**Cordon-bleu WH2 repeat protein (COBL), Gallus gallus**

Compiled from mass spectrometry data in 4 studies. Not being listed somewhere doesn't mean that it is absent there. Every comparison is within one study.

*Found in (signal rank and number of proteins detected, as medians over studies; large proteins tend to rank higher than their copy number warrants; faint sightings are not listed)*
- liver: rank 2300 of 5300 (1 study)
- bursa of Fabricius (Gallus gallus with Reticuloendotheliosis virus): rank 3600 of 5600 (1 study)

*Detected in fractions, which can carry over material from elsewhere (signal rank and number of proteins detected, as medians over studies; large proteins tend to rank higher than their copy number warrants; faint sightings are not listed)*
- pectoralis major muscle, sarcoplasmic reticulum: rank 190 of 1700 (1 study)

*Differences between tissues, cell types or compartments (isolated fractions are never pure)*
- Gallus gallus embryo cells; migrasomes (collagen) vs cell body: 1.6-fold lower (n=3)
- Gallus gallus embryo cells; migrasomes (trypsin) vs cell body: 1.9-fold lower (n=2)